== Shd (Isoform of M0R864, Src homology 2 domain-containing transforming protein D) in Rattus norvegicus ==

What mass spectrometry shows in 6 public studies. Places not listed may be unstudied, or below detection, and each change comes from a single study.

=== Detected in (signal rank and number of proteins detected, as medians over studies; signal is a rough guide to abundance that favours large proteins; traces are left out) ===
- frontal cortex	rank 3100 of 5800 (2 studies, 2500 to 3700)
- medial prefrontal cortex	rank 3000 of 4500 (1 study)
- hippocampus	rank 4800 of 8500 (2 studies, 4100 to 5500)

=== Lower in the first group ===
- spinal cord of adult Sprague-Dawley rats; cryoapplication spinal cord injury site vs intact (15 h): 1.9-fold (n=2)